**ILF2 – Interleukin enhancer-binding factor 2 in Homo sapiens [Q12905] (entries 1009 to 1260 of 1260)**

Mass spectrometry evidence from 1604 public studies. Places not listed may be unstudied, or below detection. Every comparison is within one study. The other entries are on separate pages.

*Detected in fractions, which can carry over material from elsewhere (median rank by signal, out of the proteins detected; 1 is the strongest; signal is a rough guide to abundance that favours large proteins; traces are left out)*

- K562 cells, NP-40-soluble fraction; rank 560 of 5400 (1 study)
- umbilical vein endothelial cells, mitochondria (Homo sapiens with Acinetobacter baumannii); rank 380 of 2600 (1 study)
- engineered vascular tissue, ECM-enriched extract (guanidine); rank 680 of 7800 (1 study)
- HaCaT cells, culture medium; rank 260 of 1100 (1 study)
- ASC52telo cells, extracellular vesicles; rank 480 of 3700 (1 study)
- JEG-3 cells, extracellular vesicles; rank 320 of 1600 (1 study)
- lung adenocarcinoma cell lines, membranes; rank 380 of 2200 (1 study)
- H69AR cells, membranes; rank 230 of 830 (1 study)
- SH-SY5Y cells, extracellular neuromelanin-like granules; rank 350 of 1900 (1 study)
- WI-26 fibroblasts, culture medium; rank 360 of 2000 (1 study)
- brain microvascular endothelial cells, culture medium; rank 330 of 1700 (1 study)
- MIA PaCa-2 cells, culture medium; rank 420 of 2600 (2 studies, 340 to 490)
- A431 cells, culture medium; rank 280 of 1100 (1 study)
- H522 cells, culture medium; rank 290 of 1300 (1 study)
- fibroblasts, culture medium; rank 340 of 1700 (1 study)
- ARH-77 cells, cell surface; rank 420 of 2500 (1 study)
- substantia nigra pars compacta, neuromelanin granules; rank 290 of 1200 (1 study)
- MDA-MB-231 cells, sheddome supernatant; rank 380 of 2100 (1 study)
- U2OS cells, mitochondria-enriched membranes; rank 520 of 3900 (1 study)
- HL-60 cells, nucleus; rank 310 of 1300 (1 study)
- IMR-5 cells, plasma membrane; rank 570 of 4500 (1 study)
- REH cells, cell surface; rank 410 of 2300 (1 study)
- HL-60 cells, SMA-resistant membranes; rank 320 of 1400 (1 study)
- MDA-MB-231 cells, cytosol; rank 570 of 4200 (1 study)
- MDS-L cells, nucleus; rank 430 of 2400 (1 study)
- HS-5 cells, culture medium; rank 390 of 1900 (1 study)
- SW480 cells, extracellular vesicles; rank 400 of 2000 (1 study)
- EBV B lymphoblastoid cells, cell surface; rank 470 of 2700 (1 study)
- OE21 cells, culture medium; rank 320 of 1200 (1 study)
- HCT116 cells, cytoplasm; rank 500 of 3000 (2 studies, 310 to 680)
- HEK293 cells, cytosol; rank 430 of 2200 (2 studies, 200 to 650)
- MDA-MB-231 cells, culture medium; rank 490 of 2800 (2 studies, 300 to 670)
- engineered vascular tissue, soluble extract; rank 830 of 8100 (1 study)
- LoVo cells, extracellular vesicles; rank 410 of 2000 (1 study)
- KOPN-8 cells, cell surface; rank 430 of 2100 (1 study)
- BEAS-2B cells, cytoplasm; rank 580 of 3800 (1 study)
- iPSC-derived cortical neurons, insoluble fraction; rank 540 of 3200 (1 study)
- THP-1 macrophages, culture medium; rank 330 of 1200 (1 study)
- NB-EBC1 cells, plasma membrane; rank 680 of 5000 (1 study)
- H1299 cells, nuclear inclusions; rank 550 of 3300 (1 study)
- SK-N-BE(2)-C cells, plasma membrane; rank 670 of 4900 (1 study)
- Jurkat cells, SMA-resistant membranes; rank 370 of 1500 (1 study)
- endothelial cells, extracellular vesicles; rank 320 of 1100 (1 study)
- A549 cells, culture medium; rank 520 of 2900 (2 studies, 400 to 640)
- HEK293F cells, microsomes; rank 580 of 3500 (1 study)
- Ewing sarcoma xenograft tumors, plasma membrane (Homo sapiens with Mus musculus); rank 430 of 1800 (1 study)
- MRC-5 cells, membranes; rank 530 of 2800 (1 study)
- HEK293 cells, mitochondria; rank 750 of 5600 (4 studies, 290 to 850)
- iPSC-derived motor neurons, synaptosomes; rank 580 of 3300 (1 study)
- HEK293 cells, soluble fraction; rank 660 of 4300 (1 study)
- BEL-1 cells, cell surface; rank 480 of 2300 (1 study)
- COLO 205 cells, extracellular vesicles; rank 460 of 2100 (1 study)
- angular gyrus, Sarkosyl-soluble fraction; rank 640 of 4000 (1 study)
- cerebral organoids, extracellular vesicles; rank 360 of 1300 (1 study)
- Expi293F cells, extracellular vesicles; rank 550 of 2900 (1 study)
- L363 cells, cell surface; rank 560 of 3000 (1 study)
- 3D bone model, culture medium; rank 500 of 2300 (1 study)
- Huh7 cells, culture medium; rank 400 of 1400 (1 study)
- C91/PL cells, virions (Homo sapiens with Human T-lymphotropic virus 1); rank 480 of 2100 (1 study)
- Kelly cells, plasma membrane; rank 610 of 3400 (1 study)
- MDA-MB-231 cells, membranes; rank 700 of 4300 (1 study)
- HNSCC cell lines, culture medium; rank 580 of 3000 (1 study)
- lung, soluble fraction; rank 520 of 2300 (1 study)
- RPMI 8226 cells, cell surface; rank 590 of 2900 (2 studies, 530 to 650)
- HEK293 cells, polysome fractions 11-20; rank 530 of 2300 (1 study)
- HCT116 cells, mitochondria; rank 580 of 2700 (1 study)
- adipocytes, culture medium; rank 450 of 1600 (1 study)
- nasal epithelial cells, mucus; rank 710 of 4000 (1 study)
- PANC-1 cells, culture medium; rank 610 of 2800 (1 study)
- apoptotic bodies, extracellular vesicles; rank 540 of 2200 (1 study)
- Caco-2 cells, membranes; rank 580 of 2600 (1 study)
- fibroblasts, mitochondria; rank 550 of 2300 (1 study)
- MHCCLM3 cells, extracellular vesicles; rank 440 of 1500 (1 study)
- BJ fibroblasts, protein aggregates; rank 440 of 1500 (1 study)
- bronchial epithelial cells, mucus; rank 720 of 4000 (1 study)
- SiHa cells, cytoplasm; rank 540 of 2200 (1 study)
- KM12L4a cells, culture medium; rank 610 of 2700 (1 study)
- fibroblasts, organelles; rank 960 of 6700 (1 study)
- MIA PaCa-2 cells, soluble fraction; rank 540 of 2000 (1 study)
- NBL-S cells, plasma membrane; rank 840 of 4800 (1 study)
- SUIT-2 cells, culture medium; rank 530 of 1900 (1 study)
- pancreatic stellate cells, culture medium; rank 570 of 2100 (1 study)
- K562 cells, lysosomes; rank 760 of 3700 (1 study)
- iPSC-derived astrocytes, culture medium; rank 700 of 3100 (1 study)
- neuroblastoma xenograft, plasma membrane; rank 820 of 4300 (1 study)
- liver, low-speed pellet; rank 760 of 3600 (1 study)
- induced pluripotent stem cells, mitochondria-enriched membranes; rank 740 of 3300 (1 study)
- BV-173 cells, cell surface; rank 640 of 2500 (1 study)
- retinal pigment epithelium, mitochondria-enriched fraction; rank 850 of 4100 (1 study)
- SUP-B15 cells, cell surface; rank 650 of 2300 (1 study)
- U2OS cells, mitochondrial membranes; rank 820 of 3600 (1 study)
- colorectal cancer organoids, culture medium; rank 830 of 3700 (1 study)
- LAPC-4 cells, extracellular vesicles; rank 1000 of 5600 (1 study)
- virions (Zaire ebolavirus with Homo sapiens); rank 790 of 3300 (1 study)
- BxPC-3 cells, culture medium; rank 710 of 2600 (1 study)
- HAP1 cells, mitochondria; rank 750 of 2700 (1 study)
- spinal cord, synaptoneurosomes; rank 1100 of 5500 (1 study)
- KE-37 cells, centrosomes; rank 790 of 3000 (1 study)
- fibroblasts, organelles (Homo sapiens with Murine respirovirus); rank 1200 of 6700 (1 study)
- HEK293T cells, mitochondria; rank 840 of 2900 (1 study)
- 16HBE14o- cells, microvesicles; rank 980 of 3800 (1 study)
- A549 cells, early endosomes (Homo sapiens with Influenza A virus); rank 1400 of 7400 (1 study)
- retina, lysis buffer extract; rank 1100 of 4400 (1 study)
- retina, RIPA buffer extract; rank 1200 of 4600 (1 study)
- white matter, extracellular vesicles; rank 1000 of 3500 (1 study)
- liver, microsomes; rank 1100 of 3800 (1 study)
- HBEC34-KT cells, culture medium; rank 1400 of 5000 (1 study)
- A549 cells, late endosomes (Homo sapiens with Influenza A virus); rank 1800 of 7200 (1 study)

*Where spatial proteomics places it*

- nucleus; U2OS cells, NCI-H727 cells, liver, HEK293 cells, SGBS adipocytes, SGBS preadipocytes, THP-1 cells, CFBE41o- cells

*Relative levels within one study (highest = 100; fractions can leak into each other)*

- RKO cells 100, induced pluripotent stem cells 65, HT-29 cells 19
- embryonic stem cells 100, embryoid bodies 94, foreskin fibroblasts 50
- RS4;11 cells cell surface 100, REH cells cell surface 91, EBV B lymphoblastoid cells cell surface 66, KOPN-8 cells cell surface 66, down to BV-173 cells cell surface 25
- UT-7 cells 100, HEL92.1.7 cells 81, NB4 cells 76, EOL-1 cells 74, down to HL-60 cells 39
- A375 cells 100, RPMI-7951 cells 86, G-361 cells 63, SH-4 cells 59, down to SK-MEL-3 cells 45
- KYSE-270 cells 100, COR-L24 cells 75, SU.86.86 cells 46, TT cells 37
- embryonic stem cells 100, 2102Ep cells 91, foreskin fibroblasts 49
- medial ganglionic eminence 100, lateral ganglionic eminence 84, cerebellar cortex 84, striatum 83, down to spinal cord 47
- PNT2 cells membranes 100, SK-BR-3 cells membranes 77, Caco-2 cells membranes 28
- induced pluripotent stem cells 100, iPSC-derived endothelial cells 32, HUVEC 26
- fractions of trophectoderm stem cells: whole 100, nanovesicles 96, extracellular vesicles 2
- stromal vascular fraction 100, white adipose tissue 51, adipocytes 29
- Panc 10.05 cells 100, MIA PaCa-2 cells 76, SW1990 cells 62, HPAC cells 58, down to PANC-1 cells 37
- NCI-H23 cells culture medium 100, NCI-H1975 cells culture medium 47, NCI-H1437 cells culture medium 45
- fractions of neural stem cells: nucleus 100, cytosol 31, whole 30
- fractions of HEK293T cells: microsomes 100, whole 49, REEP5-positive ER membrane vesicles 45
- fractions of HEK293T cells: microsomes 100, whole 54, SEC61b-positive ER membrane vesicles 36
- fractions of aorta: anion exchange late peak 100, anion exchange early peak 91, whole extract 27

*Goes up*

- COVID-19 patients vs healthy controls, in high-abundance-protein-depleted serum from adult humans: 2.2-fold (n=7)
- day 25 vs day 0 of differentiation, in human cerebral organoids derived from stem cells: 1.6-fold (n=4)
- day 43 vs day 0 of differentiation, in human cerebral organoids derived from stem cells: 1.3-fold (n=4)
- colorectal adenocarcinoma vs matched benign colonic mucosa, in colorectal adenocarcinoma tissue of colorectal cancer patients vs colonic mucosa of colorectal cancer patients: 1.6-fold (n=15)
- UVA irradiation (7 days) vs unirradiated, in primary normal human epidermal keratinocytes (NHEK) expanded in culture: quantified only in UVA 7 d (n=3)
- Alzheimer's disease (Braak 4-6) vs non-demented controls (Braak 0-3), in frontal cortex tissue homogenates from human donors: 1.5-fold (n=30)
- cerebral amyloid angiopathy vs non-demented controls (Braak 0-3), in frontal cortex tissue homogenates from human donors: 2-fold (n=5)
- GTPBP8 knockout vs wild type, in mitochondria isolated from human HEK293 cells: 4.1-fold (n=3)
- cysteine-free medium vs complete medium (24 h), in human HEK293T cells: 1.5-fold (n=4)
- MG132 vs DMSO in cysteine-free medium, in human HEK293T cells: 2.5-fold (n=4)
- MLN4924 vs DMSO in cysteine-free medium, in human HEK293T cells: 1.8-fold (n=4)
- HNF4A DNA-binding domain deletion vs wild type, at day 9, in hepatic progenitor cells (day 9 of differentiation) derived from human embryonic stem cells: 1.6-fold (n=4)
- narciclasine (24 h) vs DMSO, in human HMC3 microglial cells: 1.5-fold (n=3)
- poliovirus (3 h) vs mock, in polysomes isolated from human Huh7 cells: 2.4-fold (n=3)
- poliovirus (4 h) vs mock, in polysomes isolated from human Huh7 cells: 3.1-fold (n=3)
- iPSC 201B7 vs parental dermal fibroblasts, in human induced pluripotent stem cells 201B7 vs human dermal fibroblasts HDF1388 in culture: 1.9-fold (n=3)
- aneurysm tissue without thrombus vs control aorta, in infrarenal abdominal aorta tissue from human adults: 3.5-fold (n=5)
- polyomavirus BK nephropathy vs stable graft function control, in formalin-fixed paraffin-embedded kidney transplant biopsies from patients: 2.8-fold (n=5, technical repeats)
- lymphocyte-rich hepatocellular carcinoma vs adjacent normal tissue, in formalin-fixed paraffin-embedded liver tissue from patients with hepatocellular carcinoma: 1.7-fold (n=13)
- fibrotic uninvolved airways vs non-fibrotic control airways, in airway cells laser-microdissected from human lung tissue sections: 5.1-fold (n=6)
- fibrotic honeycomb airways vs non-fibrotic control airways, in airway cells laser-microdissected from human lung tissue sections: 5.1-fold (n=6)
- large cell neuroendocrine carcinoma vs adenocarcinoma, in early-stage non-small cell lung cancer tumours: 1.4-fold (n=10)
- 100 nM crenolanib vs DMSO control, in extracellular vesicles secreted by human MOLM-14 acute myeloid leukemia cells: 1.6-fold (n=3)
- 10 nM crenolanib plus 50 nM HPI-1 vs DMSO control, in extracellular vesicles secreted by human MOLM-14 acute myeloid leukemia cells: 1.6-fold (n=3)
- acinar cell carcinoma vs normal, in formalin-fixed paraffin-embedded pancreas tissue from people: 1.8-fold (n=9)
- pancreatoblastoma vs normal, in formalin-fixed paraffin-embedded pancreas tissue from people: 2.6-fold (n=9)
- synovial sarcoma vs undifferentiated pleomorphic sarcoma, in formalin-fixed paraffin-embedded soft tissue sarcoma tumours from patients: 2.2-fold (n=8)
- semantic dementia vs non-demented controls, in laser-microdissected grey matter of temporal cortex from human post-mortem brain: 1.6-fold (n=22)
- H2O2 (20 min) vs untreated, in chromatin fraction of human U2OS cells: 2.1-fold (n=4)
- H2O2 (60 min) vs untreated, in chromatin fraction of human U2OS cells: 3.9-fold (n=4)
- TNF plus Smac mimetic plus IDN-6556 (3 h) vs untreated, in culture supernatant of human U937 cells: 3.2-fold (n=4)
- IDN-6556 added to TNF plus Smac mimetic (3 h), in culture supernatant of human U937 cells: 3.8-fold (n=4)
- TNF plus Smac mimetic plus IDN-6556 (7 h) vs untreated, in culture supernatant of human U937 cells: 3.5-fold (n=4)
- fibroid vs myometrium, in uterine fibroid tissue from women undergoing surgery vs uterine myometrium tissue from women undergoing surgery for uterine fibroids: 1.4-fold (n=39)

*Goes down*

- term vs second trimester gestation, in extracellular vesicles isolated from human amniotic fluid: 2.9-fold (n=6)
- EBV infection (14 days) vs uninfected, in primary B cells isolated from human peripheral blood and cultured: 1.4-fold (n=3)
- EBV infection (28 days) vs uninfected, in primary B cells isolated from human peripheral blood and cultured: 1.4-fold (n=3)
- TWS119 (7 µmol/L) vs DMSO, in chronically stimulated human primary CD8+ T cells expanded in culture: 1.9-fold (n=3)
- cortical organoids (IDMA medium) vs undifferentiated iPSCs, in 10-week cortical organoids differentiated from human induced pluripotent stem cells vs human induced pluripotent stem cells (UCLiOO017-A-1 line): 1.6-fold (n=3)
- cortical organoids (BrainPhys medium) vs undifferentiated iPSCs, in 10-week cortical organoids differentiated from human induced pluripotent stem cells vs human induced pluripotent stem cells (UCLiOO017-A-1 line): 2.5-fold (n=3)
- Httex1 72Q vs Httex1 16Q, in urea-soluble insoluble fraction of human HEK293 cells transfected with huntingtin exon 1 constructs: 1.7-fold (n=3)
- day 12 of hepatogenic differentiation vs day 0 undifferentiated, in human induced pluripotent stem cells undergoing hepatogenic differentiation: 2-fold (n=4)
- day 12 of HC3X differentiation vs day 0 undifferentiated, in human induced pluripotent stem cells undergoing hepatogenic differentiation: 2.7-fold (n=4)
- day 20 of HC3X differentiation vs day 0 undifferentiated, in human induced pluripotent stem cells undergoing hepatogenic differentiation: 3.2-fold (n=4)
- ionizing radiation-induced senescence vs proliferating cells, in human hTERT RPE-1 retinal pigment epithelial cells: 1.6-fold (n=4)
- Ngn2-induced neurons (18 days) vs hiPSCs, in human hiPSC-derived Ngn2-induced neurons vs human hiPSCs: 2.5-fold (n=2)
- differentiation time point 10 vs time point 1, in human iPSC-derived NGN2-induced glutamatergic neurons: 2.7-fold (n=2)
- day 40 neurons vs undifferentiated iPSCs, in human iPSC-derived NGN2-induced glial-free excitatory neurons (igNeurons) differentiated from iPSCs: 1.8-fold (n=3)
- day 14 of neuronal induction vs undifferentiated iPSCs, in human iPSC-derived cells carrying doxycycline-inducible NGN2, cultured feeder-free: 1.8-fold (n=3)
- day 60 vs day 5 of maturation, wild type, in human iPSC-derived cardiomyocytes: 2.6-fold (n=3)
- iPSC-derived endothelial cells (day 21) vs undifferentiated iPSCs, in human iPSC-derived endothelial cells vs human induced pluripotent stem cells: 2.5-fold (n=3)
- day 28 of neuronal differentiation vs undifferentiated iPSCs, in human KOLF2.1J iPSCs differentiated into neurons in culture: 1.6-fold (n=5)
- day 13 of differentiation vs day 0 iPSCs, in human Ff-I01 iPSCs differentiated into hepatocyte-like cells in 2D culture: 1.3-fold (n=3)
- day 17 of differentiation vs day 0 iPSCs, in human Ff-I01 iPSCs differentiated into hepatocyte-like cells in 2D culture: 1.4-fold (n=2)
- day 21 of differentiation vs day 0 iPSCs, in human Ff-I01 iPSCs differentiated into hepatocyte-like cells in 2D culture: 2.2-fold (n=3)
- MYLIP knockdown vs non-targeting control, in lysosomes isolated by Lyso-IP from human K562 CRISPRi cells (total lysosomal extract): 1.5-fold (n=3)
- ATP6V1E1 knockdown vs non-targeting control, in lysosomes isolated by Lyso-IP from human K562 CRISPRi cells (total lysosomal extract): 2.3-fold (n=3)
- CL1-5 cell line vs CL1-0 cell line, in membrane proteins from human lung adenocarcinoma cell lines: 2.2-fold (n=3)
- palbociclib (7 days) vs DMSO, in serum-containing medium, in human MDA-MB-231 breast cancer cells: 1.5-fold (n=2)
- palbociclib (7 days) vs DMSO, serum-free medium for the last 24 h, in human MDA-MB-231 breast cancer cells: 1.4-fold (n=3)
- radioresistant vs parental (radiosensitive), in human MDA-MB-231 triple-negative breast cancer cells: 1.8-fold (n=3)
- wheldone (1 µM, 24 h) vs DMSO, in human OVCAR3 ovarian cancer cells: 1.5-fold (n=3)
- day 59 duct-like organoids vs day 13 pancreatic progenitors, in pancreatic cells differentiated in vitro from human embryonic stem cell line HUES8: 1.3-fold (n=3)
- day 18 vs day 0 of neuronal induction, 2D culture, in human ReNcell neural stem cells differentiated into neurons: 1.6-fold (n=2)
- day 8 vs day 0 of neuronal induction, 3D culture, in human ReNcell neural stem cells differentiated into neurons: 1.4-fold (n=2)
- day 18 vs day 0 of neuronal induction, 3D culture, in human ReNcell neural stem cells differentiated into neurons: 1.9-fold (n=2)
- 6 h recovery vs no recovery after 1.75 mM formaldehyde, wild type, in DNA-cross-linked proteins purified (PxP) from human RPE1 cells: 6-fold (n=3)
- 6 h recovery vs no recovery after 1.75 mM formaldehyde, CSB knockout, in DNA-cross-linked proteins purified (PxP) from human RPE1 cells: 5.4-fold (n=3)
- periprosthetic joint infection vs non-infectious arthroplasty failure, in sonicate fluid from arthroplasty components removed at revision surgery from people: 1.7-fold (n=24)
- Sertoli cell only syndrome vs obstructive azoospermia with normal spermatogenesis, in formalin-fixed paraffin-embedded testis biopsies from men with azoospermia: 1.7-fold (n=9)
- squamous cell carcinoma vs basal cell carcinoma, in tumour interstitial fluid from human skin tumour biopsies: 3-fold (n=7)
- reconditioning with whole blood vs decellularized, in tissue-engineered human veins: 1.5-fold (n=15)

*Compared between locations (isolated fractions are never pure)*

- embryonal carcinoma cells vs foreskin fibroblasts, in Homo sapiens: 1.9-fold higher (n=3)
- primary adipocytes vs stromal vascular fraction, in Homo sapiens: 3.3-fold lower (n=7)
- anion exchange late peak vs protein extract, in guanidine-HCl extracts of thoracic aortic aneurysm tissue from patients: 3.8-fold higher (n=3)
- anion exchange early peak vs protein extract, in guanidine-HCl extracts of thoracic aortic aneurysm tissue from patients: 3.3-fold higher (n=3)
- density fraction 4 (endo-lysosomal-enriched EVs) vs fraction 1 (plasma membrane-enriched EVs), in extracellular vesicles isolated by density gradient from postmortem brain tissue of individuals with Alzheimer's disease: 2.7-fold lower (n=8)
- immune-enriched vs tumor-enriched cellular neighborhood, in archival FFPE triple-negative breast cancer tissue, laser-microdissected cellular neighborhoods: 1.6-fold lower (n=4)
- P1 subpopulation vs unfractionated bulk sEVs, in Homo sapiens cardiac progenitor cells extracellular vesicles: 2.2-fold lower (n=4)
- nucleus vs cytosol, resting cells, in Homo sapiens CD4+ T cells: 6.3-fold higher (n=3)
- isolated cerebral vessels vs bulk cortical tissue, in cortical brain tissue of healthy adult humans: 4.4-fold higher (n=4)
- nucleus vs cytoplasm in mock-infected cells, in Homo sapiens cultured cells: 37-fold higher (n=4)
- exomeres vs extracellular vesicle pellet, 2D culture, in conditioned medium of human DiFi colorectal cancer cells: 2.8-fold higher (n=3)
- supermeres vs extracellular vesicle pellet, 2D culture, in conditioned medium of human DiFi colorectal cancer cells: 4.6-fold higher (n=3)
- embryonic stem cells vs foreskin fibroblasts, in Homo sapiens: 2.1-fold higher (n=3)
- epithelium overlying fibroblastic foci vs IPF alveoli, in laser-capture microdissected formalin-fixed lung tissue from humans: 2.1-fold higher (n=11)
- foreskin fibroblasts vs H9 embryonic stem cells, in Homo sapiens: 1.5-fold lower (n=3)
- foreskin fibroblasts vs HS980 embryonic stem cells, in Homo sapiens: 2-fold lower (n=3)
- nuclear vs cytoplasmic fraction, mock-infected, in Homo sapiens foreskin fibroblasts: 45-fold higher (n=3)
- tumor cell regions vs cancer-associated fibroblast regions, in Homo sapiens: 1.6-fold higher (n=3)
- plasma membrane vs crude membrane in hCMEC/D3 cells, in Homo sapiens hCMEC/D3 cells: 1.8-fold lower (n=3)
- nuclear fraction vs cytoplasmic fraction, in Homo sapiens HEK293F cells: 13-fold higher (n=4)
- microsomes vs cell lysate, in human HEK293T cells expressing cleavable epitope-tagged REEP5: 2-fold higher (n=3)
- microsomes vs cell lysate, in human HEK293T cells expressing cleavable epitope-tagged SEC61b: 1.8-fold higher (n=3)
- HT-29 cells vs iPSCs, in Homo sapiens: 3.2-fold lower (n=3)
- HUVECs vs iPSCs, in Homo sapiens: 3-fold lower (n=3)
- neurites vs somata, wild-type ZNF804A, in Homo sapiens iPSC-derived cortical neurons: 2.7-fold lower (n=5)
- KURAMOCHI vs OVSAHO cells, in Homo sapiens: 1.5-fold lower (n=6)
- CD44-negative GLAST-negative oligodendrocyte-like cells vs CD44-positive GLAST-positive astrocyte-like cells, in sorted cells of the IDH1-mutant astrocytoma-derived line LGG275 after growth factor withdrawal: 1.5-fold higher (n=3)
- blood vessels vs alveoli, in laser-microdissected formalin-fixed paraffin-embedded lung sections from people with idiopathic pulmonary fibrosis: 2.1-fold lower (n=3)
- MoVes vs small EVs, in extracellular vesicles from human MDA-MB-231 breast cancer cells: 1.7-fold lower (n=3)
- extracellular vesicle fraction vs soluble factor fraction, in serum-free conditioned medium of human MRC5 lung fibroblasts: 7.4-fold lower (n=5)
- nucleus vs whole cell input, in human neural stem cells: 3.3-fold higher (n=4)
- nucleus vs cytosol, in human neural stem cells: 3-fold higher (n=4)
- stroma vs tumor epithelium, in Homo sapiens: 1.7-fold lower (n=15)
- RKO cells vs iPSCs, in Homo sapiens: 1.5-fold higher (n=3)
- tumor cell compartment vs stroma compartment, primary tumor, in Homo sapiens: 2.1-fold higher (n=12)
- spinal cord vs cerebral cortex, in formalin-fixed paraffin-embedded mid-gestation human fetal brain tissue (14-16 gestational weeks): 1.9-fold lower (n=6)
- small extracellular vesicles vs cell lysate, in human SW480 colorectal cancer cells: 74-fold lower (n=3)
- large extracellular vesicles vs cell lysate, in human SW480 colorectal cancer cells: 54-fold lower (n=3)
- small membrane-bound remnants vs cell lysate, in human SW480 colorectal cancer cells: 3.5-fold lower (n=3)
- small extracellular vesicles vs cell lysate, in human SW620 colorectal cancer cells: 120-fold lower (n=3)
- large extracellular vesicles vs cell lysate, in human SW620 colorectal cancer cells: 100-fold lower (n=3)
- small membrane-bound remnants vs cell lysate, in human SW620 colorectal cancer cells: 4.4-fold lower (n=3)
- extracellular vesicles vs whole cell lysate, in Homo sapiens trophectoderm stem cells: 40-fold lower (n=6)
- whole adipose tissue vs stromal vascular fraction, in Homo sapiens: 1.9-fold lower (n=7)

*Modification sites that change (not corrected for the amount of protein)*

- K109 acetylation (Q12905): HDAC3 knockout with catalytically inactive HDAC3 vs wild type, in human HAP1 cells: 1.4-fold higher (n=3)
- K364 acetylation (Q12905): HDAC3 knockout with catalytically inactive HDAC3 vs wild type, in human HAP1 cells: 2-fold higher (n=3)
- K364 acetylation (Q12905): KANSL2 knockout vs wild type, in human JJN3 multiple myeloma cells: 1.3-fold higher (n=4)
- S385 phosphorylation (Q12905): MRTX1257 (24 h) vs DMSO, in human MIA PaCa-2 pancreatic cancer cells: 2.4-fold higher (n=4)
- S385 phosphorylation (Q12905): vvDD-IL2 vaccinia virus infection vs mock, in human PANC-1 pancreatic carcinoma cells: 1.7-fold higher (n=4)
- S52 phosphorylation (Q12905): 10% serum (10 min) vs untreated, in human cardiac myocytes (HCM) in culture: 4.3-fold lower (n=4)
- S68 phosphorylation (Q12905): DYRK1A(WT)-SFB overexpression vs parental, in human RPE-1 retinal pigment epithelial cells: 1.5-fold higher (n=4)
- S68 phosphorylation (Q12905): kinase-dead DYRK1A(K188R)-SFB vs wild-type DYRK1A-SFB overexpression, in human RPE-1 retinal pigment epithelial cells: 1.6-fold lower (n=4)
- Y358 phosphorylation (Q12905): 30 min anti-IgM stimulation vs unstimulated, both with DMSO solvent, in human BL-2 Burkitt lymphoma cells: 4.4-fold higher (n=2)